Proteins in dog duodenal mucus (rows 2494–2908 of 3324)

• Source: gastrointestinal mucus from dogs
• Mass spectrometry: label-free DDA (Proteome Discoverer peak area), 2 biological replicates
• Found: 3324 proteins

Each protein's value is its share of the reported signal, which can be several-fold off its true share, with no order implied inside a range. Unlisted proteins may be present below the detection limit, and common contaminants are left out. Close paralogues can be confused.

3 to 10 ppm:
gene	name
A0A5F4C393	Uncharacterized protein
A0A5F4C4S8	Gp_dh_C domain-containing protein
A0A5F4CQ94	C-type lectin domain-containing protein
A0A5F4CVM2	Uncharacterized protein
A0A5F4D9Q3	Uncharacterized protein
AARS2	Alanyl-tRNA synthetase 2, mitochondrial
ABCB6	ATP binding cassette subfamily B member 6
ABCB8	ATP binding cassette subfamily B member 8
ABCG8	ATP binding cassette subfamily G member 8
ABHD17A	Abhydrolase domain containing 17A
ABI1	Abl interactor 1
ABR	ABR activator of RhoGEF and GTPase
ABRACL	ABRA C-terminal like
ACADSB	Acyl-CoA dehydrogenase short/branched chain
ACBD5	Acyl-CoA-binding domain-containing protein 5
ACP1	Acid phosphatase 1
ACP6	Acid phosphatase 6, lysophosphatidic
ACTRT3	Actin related protein T3
ADAR	Adenosine deaminase RNA specific
ADPGK	ADP dependent glucokinase
AGL	Glycogen debranching enzyme
AIF1	Allograft inflammatory factor 1
AKAP9	A-kinase anchoring protein 9
ALCAM	CD166 antigen
ALDH4A1	Multifunctional fusion protein
AMPD2	Adenosine monophosphate deaminase 2
ANKRD13A	Ankyrin repeat domain 13A
ANKS1A	Ankyrin repeat and sterile alpha motif domain containing 1A
ANO8	Anoctamin
APBB1IP	Amyloid beta precursor protein binding family B member 1 interacting protein
APPL1	Adaptor protein, phosphotyrosine interacting with PH domain and leucine zipper 1
AQR	RNA helicase aquarius
ARFGAP2	ADP ribosylation factor GTPase activating protein 2
ARHGEF16	Rho guanine nucleotide exchange factor 16
ARHGEF2	Rho guanine nucleotide exchange factor 2
ARMC8	Armadillo repeat containing 8
ASAP2	ArfGAP with SH3 domain, ankyrin repeat and PH domain 2
ASH2L	ASH2 like, histone lysine methyltransferase complex subunit
ATAD1	ATPase family AAA domain containing 1
ATAD3A	ATPase family AAA domain containing 3A
ATG7	Autophagy related 7
ATP7A	ATPase copper transporting alpha
ATPAF1	ATP synthase mitochondrial F1 complex assembly factor 1
AVL9	AVL9 cell migration associated
B4GALT5	Beta-1,4-galactosyltransferase 5
BABAM2	BRISC and BRCA1 A complex member 2
BCL2L1	BCL2 like 1
BCL2L15	BCL2 like 15
BCL7C	BAF chromatin remodeling complex subunit BCL7C
BCO2	Beta-carotene oxygenase 2
BIN1	Bridging integrator 1
BRD4	Bromodomain containing 4
BSPRY	B-box and SPRY domain containing
BTD	Biotinidase
C1QC	Complement C1q C chain
C2CD5	C2 calcium dependent domain containing 5
C5	Complement C5
CALCOCO2	Calcium binding and coiled-coil domain 2
CARM1	Coactivator associated arginine methyltransferase 1
CASZ1	Castor zinc finger 1
CBR4	Carbonyl reductase 4
CCDC88B	Non-specific serine/threonine protein kinase
CD38	CD38 molecule
CDC42BPB	CDC42 binding protein kinase beta
CDC5L	Cell division cycle 5 like
CDC73	Cell division cycle 73
CDX1	Caudal type homeobox 1
CELF1	CUGBP Elav-like family member 1
CERS4	Ceramide synthase 4
CHTOP	Chromatin target of PRMT1
CKAP5	Cytoskeleton associated protein 5
CLIC4	Chloride intracellular channel protein
CLIC6	Chloride intracellular channel protein
CLRN3	Clarin 3
CNPY3	Canopy FGF signaling regulator 3
COG5	Component of oligomeric golgi complex 5
COMMD7	COMM domain containing 7
COMMD9	COMM domain containing 9
COPG2	Coatomer subunit gamma
COQ8A	Coenzyme Q8A
CPPED1	Calcineurin like phosphoesterase domain containing 1
CRNKL1	Crooked neck pre-mRNA splicing factor 1
CRYBG2	Crystallin beta-gamma domain containing 2
CSNK2A2	Casein kinase 2 alpha 2
CSTF1	Cleavage stimulation factor subunit 1
CTPS1	CTP synthase
CUL5	Cullin 5
CWC22	CWC22 spliceosome associated protein homolog
CWF19L1	CWF19 like 1, cell cycle control
CYGB	Cytoglobin
CYP8B1	Cytochrome P450 family 8 subfamily B member 1
CYTH1	Cytohesin 1
CYTH3	Cytohesin 3
DCAF7	DDB1 and CUL4 associated factor 7
DCTN4	Dynactin subunit 4
DDX19A	DEAD-box helicase 19A
DDX23	DEAD-box helicase 23
DDX42	DEAD-box helicase 42
DDX60	DExD/H-box helicase 60
DENND10	Family with sequence similarity 45 member A
DLG1	Discs large MAGUK scaffold protein 1
DNAJC8	DnaJ heat shock protein family (Hsp40) member C8
DOCK2	Dedicator of cytokinesis 2
DOCK6	Dedicator of cytokinesis 6
DPF2	Double PHD fingers 2
DQX1	DEAQ-box RNA dependent ATPase 1
E2R267	Uncharacterized protein
E2RBJ6	Uncharacterized protein
EFL1	Elongation factor like GTPase 1
EIF2A	Eukaryotic translation initiation factor 2A
EIF2AK2	Eukaryotic translation initiation factor 2-alpha kinase 2
EMC10	ER membrane protein complex subunit 10
EMC7	ER membrane protein complex subunit 7
EML6	EMAP like 6
EP300	E1A binding protein p300
ERBB2	Receptor protein-tyrosine kinase
ERGIC1	Endoplasmic reticulum-golgi intermediate compartment 1
ERO1B	Endoplasmic reticulum oxidoreductase 1 beta
EXOC1	Exocyst complex component 1
EXOC2	Exocyst complex component 2
EXOC4	Exocyst complex component 4
EYA2	Eyes absent homolog
F1PFB6	Rap-GAP domain-containing protein
F1PM00	Uncharacterized protein
F1PUL8	Uncharacterized protein
F6V040	AA_permease_C domain-containing protein
FAF1	Fas associated factor 1
FAM118B	Family with sequence similarity 118 member B
FAM135B	Family with sequence similarity 135 member B
FAM160B1	Family with sequence similarity 160 member B1
FAM20B	FAM20B glycosaminoglycan xylosylkinase
FAM83H	Family with sequence similarity 83 member H
FAM91A1	Family with sequence similarity 91 member A1
FCHO2	FCH domain only 2
FERMT1	Fermitin family member 1
FGD4	FYVE, RhoGEF and PH domain containing 4
FMR1	Fragile X mental retardation 1
FNBP1L	Formin binding protein 1 like
FNDC3A	Fibronectin type III domain containing 3A
FSCN1	Fascin actin-bundling protein 1
FUOM	Uncharacterized protein
FUT8	Alpha-(1,6)-fucosyltransferase
FXN	Frataxin
FXR2	FMR1 autosomal homolog 2
GDE1	Glycerophosphodiester phosphodiesterase 1
GDPD3	Glycerophosphodiester phosphodiesterase domain containing 3
GIGYF2	GRB10 interacting GYF protein 2
GLB1	Beta-galactosidase
GNMT	Glycine N-methyltransferase
GOLGA2	Uncharacterized protein
GOLGA5	Golgin A5
GOLGB1	Golgin B1
GOLPH3L	Golgi phosphoprotein 3 like
GOSR1	Golgi SNAP receptor complex member 1
GPAA1	Glycosylphosphatidylinositol anchor attachment 1
GPCPD1	Glycerophosphocholine phosphodiesterase 1
GPLD1	Glycosylphosphatidylinositol specific phospholipase D1
GRAMD1C	GRAM domain containing 1C
GRAP2	GRB2 related adaptor protein 2
GSK3B	Glycogen synthase kinase 3 beta
GSTZ1	Glutathione S-transferase zeta 1
GTF2B	General transcription factor IIB
HCFC1	Host cell factor C1
HDHD3	Haloacid dehalogenase like hydrolase domain containing 3
HELZ2	Helicase with zinc finger 2
HIKESHI	Heat shock protein nuclear import factor hikeshi
HIP1R	Huntingtin interacting protein 1 related
HMBS	Hydroxymethylbilane synthase
HNF4A	Hepatocyte nuclear factor 4 alpha
HOOK1	Hook microtubule tethering protein 1
HPCAL1	Hippocalcin like 1
HSD3B7	Hydroxy-delta-5-steroid dehydrogenase, 3 beta- and steroid delta-isomerase 7
HSPG2	Heparan sulfate proteoglycan 2
HTRA2	PDZ domain-containing protein
IFIT1	Interferon induced protein with tetratricopeptide repeats 1
IRF6	Interferon regulatory factor 6
ITGA1	Integrin subunit alpha 1
ITM2B	Integral membrane protein 2B
ITPR2	Inositol 1,4,5-trisphosphate receptor type 2
KALRN	Kalirin RhoGEF kinase
KCNA10	Potassium voltage-gated channel subfamily A member 10
KCTD14	Potassium channel tetramerization domain containing 14
KIAA1671	
KIAA2013	
KIF2A	Kinesin-like protein
KRT89	IF rod domain-containing protein
LAMA3	Laminin subunit alpha 3
LARP7	La ribonucleoprotein domain family member 7
LCP2	Lymphocyte cytosolic protein 2
LDAH	Lipid droplet associated hydrolase
LEO1	LEO1 homolog, Paf1/RNA polymerase II complex component
LNPK	Lunapark, ER junction formation factor
LOC102151792	L-Fucosyltransferase
LOC102152480	Uncharacterized protein
LOC608096	CS domain-containing protein
LRRC40	Leucine rich repeat containing 40
LSS	Terpene cyclase/mutase family member
LYAR	Ly1 antibody reactive
M6PR	Mannose-6-phosphate receptor, cation dependent
MAGED2	MAGE family member D2
MAP2K3	Mitogen-activated protein kinase kinase 3
MARK2	Non-specific serine/threonine protein kinase
MBOAT7	Membrane bound O-acyltransferase domain containing 7
MCAM	Melanoma cell adhesion molecule
MCEE	Methylmalonyl-CoA epimerase
MCFD2	Multiple coagulation factor deficiency 2
MECR	Mitochondrial trans-2-enoyl-CoA reductase
MEMO1	Mediator of cell motility 1
METAP2	Methionine aminopeptidase 2
MGAT2	Mannosyl (alpha-1,6-)-glycoprotein beta-1,2-N-acetylglucosaminyltransferase
MICALL2	MICAL like 2
MOGAT3	Acyltransferase
MOSPD2	Motile sperm domain containing 2
MPI	Mannose-6-phosphate isomerase
MRPL13	Mitochondrial ribosomal protein L13
MRPL19	Mitochondrial ribosomal protein L19
MRPL35	Mitochondrial ribosomal protein L35
MRPL47	Mitochondrial ribosomal protein L47
MRPL49	Mitochondrial ribosomal protein L49
MRPL50	Mitochondrial ribosomal protein L50
MRPL9	RIBOSOMAL_L9 domain-containing protein
MRPS11	Mitochondrial ribosomal protein S11
MRPS16	Uncharacterized protein
MRPS23	Mitochondrial ribosomal protein S23
MRPS30	Mitochondrial ribosomal protein S30
MRPS7	Mitochondrial ribosomal protein S7
MTHFS	5-formyltetrahydrofolate cyclo-ligase
MTOR	Serine/threonine-protein kinase mTOR
MVK	Mevalonate kinase
MYCBP	Uncharacterized protein
MYG1	Chromosome 27 C12orf10 homolog
MYO7A	Myosin VIIA
MZB1	Marginal zone B and B1 cell specific protein
NAPEPLD	N-acyl phosphatidylethanolamine phospholipase D
NAPG	NSF attachment protein gamma
NDRG3	NDRG family member 3
NDUFAF3	NADH:ubiquinone oxidoreductase complex assembly factor 3
NFKB1	Nuclear factor NF-kappa-B p105 subunit
NGLY1	N-glycanase 1
NID2	Nidogen 2
NIPSNAP1	Nipsnap homolog 1
NPC1	NPC intracellular cholesterol transporter 1
NRBP1	Nuclear receptor binding protein 1
NRDC	Nardilysin convertase
NUDCD1	NudC domain containing 1
NUDT9	Nudix hydrolase 9
NUP155	Nucleoporin 155
NUP188	Nucleoporin 188
NUP43	Nucleoporin 43
NUP54	Nucleoporin 54
OARD1	O-acyl-ADP-ribose deacylase 1
OASL	2'-5' oligoadenylate synthetase-like 1
P4HA2	Prolyl 4-hydroxylase subunit alpha 2
PARP14	
PATJ	InaD-like protein
PAXBP1	PAX3 and PAX7 binding protein 1
PBXIP1	PBX homeobox interacting protein 1
PC	Pyruvate carboxylase
PCID2	PCI domain containing 2
PDK2	Protein-serine/threonine kinase
PEAK1	Pseudopodium enriched atypical kinase 1
PEX14	Peroxin-14
PFKFB4	6-phosphofructo-2-kinase/fructose-2,6-biphosphatase 4
PGPEP1	Pyroglutamyl-peptidase I
PHACTR4	Phosphatase and actin regulator
PI4KA	Phosphatidylinositol 4-kinase alpha
PIEZO2	Piezo-type mechanosensitive ion channel component
PIGU	Phosphatidylinositol glycan anchor biosynthesis class U
PIK3R1	Phosphoinositide-3-kinase regulatory subunit 1
PKN1	Protein kinase N1
PLCG2	Phosphoinositide phospholipase C
POFUT1	Protein O-fucosyltransferase 1
POLB	DNA polymerase
POLE3	DNA polymerase epsilon 3, accessory subunit
POLR2G	RNA polymerase II subunit G
POLR2J	RNA polymerase II subunit J
PPIG	Peptidylprolyl isomerase G
PPIL2	Peptidylprolyl isomerase like 2
PPIP5K2	Inositol hexakisphosphate and diphosphoinositol-pentakisphosphate kinase
PPP2R5A	Serine/threonine-protein phosphatase 2A 56 kDa regulatory subunit
PPP4R3A	Protein phosphatase 4 regulatory subunit 3A
PPP6R1	Protein phosphatase 6 regulatory subunit 1
PRPF4B	Pre-mRNA processing factor 4B
PSEN1	Presenilin
PSMB6	Proteasome subunit beta
PSMG2	Proteasome assembly chaperone 2
PTK2	Protein tyrosine kinase 2
PTPN12	Tyrosine-protein phosphatase non-receptor type 12
PURG	Purine rich element binding protein G
PXN	Paxillin
PYCR3	Pyrroline-5-carboxylate reductase
QSOX1	Sulfhydryl oxidase
RAB11FIP1	RAB11 family interacting protein 1
RAB3GAP1	RAB3 GTPase activating protein catalytic subunit 1
RAD50	RAD50 double strand break repair protein
RANBP3	RAN binding protein 3
RANGAP1	Ran GTPase activating protein 1
RAP2C	RAP2C, member of RAS oncogene family
RASSF6	Ras association domain family member 6
RBM10	RNA binding motif protein 10
RBM14	RNA binding motif protein 14
RCOR3	REST corepressor 3
RETSAT	Retinol saturase
RIPK3	Protein kinase domain-containing protein
RNASEL	Ribonuclease L
RNF213	Ring finger protein 213
ROCK2	Rho-associated protein kinase
RPE	Ribulose-phosphate 3-epimerase
RPL28	Ribosomal protein L28
RPS6KA5	Ribosomal protein S6 kinase
RUFY1	RUN and FYVE domain containing 1
S100A5	EF-hand domain-containing protein
SAFB2	Scaffold attachment factor B2
SAMHD1	SAM and HD domain containing deoxynucleoside triphosphate triphosphohydrolase 1
SARNP	SAP domain containing ribonucleoprotein
SCO1	SCO cytochrome c oxidase assembly protein 1
SDCBP	Uncharacterized protein
SDHD	Succinate dehydrogenase [ubiquinone] cytochrome b small subunit
SEC62	Translocation protein SEC62
SELENOO	Selenoprotein O
SEMA4B	Semaphorin 4B
SEPTIN1	Septin 1
SERPINA3	Serpin family A member 3
SERPINB8	Serpin family B member 8
SERPINF1	Serpin family F member 1
SETD2	SET domain containing 2, histone lysine methyltransferase
SHC1	SHC adaptor protein 1
SHOC2	SHOC2 leucine rich repeat scaffold protein
SIDT2	SID1 transmembrane family member 2
SIN3A	SIN3 transcription regulator family member A
SIRT5	NAD-dependent protein deacylase sirtuin-5, mitochondrial
SKIV2L	Ski2 like RNA helicase
SLC11A2	Solute carrier family 11 member 2
SLC27A6	Solute carrier family 27 member 6
SLC35C1	Solute carrier family 35 member C1
SLC44A2	Solute carrier family 44 member 2
SLC5A12	Solute carrier family 5 member 12
SLMAP	Sarcolemma associated protein
SMARCA2	SWI/SNF related, matrix associated, actin dependent regulator of chromatin, subfamily a, member 2
SMARCE1	SWI/SNF related, matrix associated, actin dependent regulator of chromatin, subfamily e, member 1
SMCHD1	Structural maintenance of chromosomes flexible hinge domain containing 1
SMIM24	Small integral membrane protein 24
SMPDL3B	Acid sphingomyelinase-like phosphodiesterase
SMTN	Smoothelin
SNF8	Vacuolar-sorting protein SNF8
SNRNP40	Small nuclear ribonucleoprotein U5 subunit 40
SNW1	SNW domain containing 1
SOD1	Superoxide dismutase
SPHK2	Sphingosine kinase 2
SPO11	SPO11 initiator of meiotic double stranded breaks
SQSTM1	Sequestosome 1
SREK1	Splicing regulatory glutamic acid and lysine rich protein 1
SRPRA	Signal recognition particle receptor subunit alpha
STAM	Signal transducing adaptor molecule
STAM2	Signal transducing adaptor molecule 2
STARD5	StAR related lipid transfer domain containing 5
STIM1	Stromal interaction molecule 1
STK4	Serine/threonine kinase 4
STRBP	Spermatid perinuclear RNA binding protein
STX4	Syntaxin 4
SUPT6H	Transcription elongation factor spt6
SUPV3L1	Suv3 like RNA helicase
SURF1	SURF1-like protein
TBC1D22A	TBC1 domain family member 22A
TBC1D9B	TBC1 domain family member 9B
TBCB	Tubulin folding cofactor B
TBCD	Tubulin folding cofactor D
TBL1X	Uncharacterized protein
TBL1XR1	Transducin beta like 1 X-linked receptor 1
TEP1	Telomerase associated protein 1
TFCP2	Transcription factor CP2
THOC2	THO complex 2
THOC5	THO complex 5
THOC6	THO complex 6
TM9SF1	Transmembrane 9 superfamily member
TMCO1	Calcium load-activated calcium channel
TMED9	Transmembrane p24 trafficking protein 9
TMEM106B	Transmembrane protein 106B
TMEM181	Transmembrane protein 181
TMEM30A	Cell cycle control protein
TMEM87A	Transmembrane protein 87A
TNS1	Tensin 1
TOR1AIP1	Torsin 1A interacting protein 1
TPD52L2	TPD52 like 2
TPMT	Thiopurine S-methyltransferase
TRAPPC2	Trafficking protein particle complex subunit 2
TRIP12	Thyroid hormone receptor interactor 12
TTC37	Tetratricopeptide repeat domain 37
TXNRD2	Thioredoxin reductase 2
UBA5	Ubiquitin like modifier activating enzyme 5
UBE2R2	Ubiquitin conjugating enzyme E2 R2
UBE2Z	Ubiquitin conjugating enzyme E2 Z
UBE3A	Ubiquitin-protein ligase E3A
UBR4	Ubiquitin protein ligase E3 component n-recognin 4
UFSP2	UFM1 specific peptidase 2
UGGT2	UDP-glucose glycoprotein glucosyltransferase 2
UMPS	Uridine monophosphate synthetase
UNC93B1	Unc-93 homolog B1, TLR signaling regulator
USP12	Ubiquitin specific peptidase 12
VAC14	VAC14 component of PIKFYVE complex
VAMP7	Vesicle associated membrane protein 7
VPS18	VPS18 core subunit of CORVET and HOPS complexes
VPS51	VPS51 subunit of GARP complex
WARS2	Tryptophanyl tRNA synthetase 2, mitochondrial
WASHC5	WASH complex subunit 5
WDFY1	WD repeat and FYVE domain containing 1
WDR18	WD repeat domain 18
WDR45B	WD repeat domain 45B
WIZ	Uncharacterized protein
WNK1	WNK lysine deficient protein kinase 1
YARS2	Tyrosine--tRNA ligase
YIPF3	Yip1 domain family member 3
YME1L1	YME1 like 1 ATPase
ZDBF2	Zinc finger DBF-type containing 2
ZW10	Zw10 kinetochore protein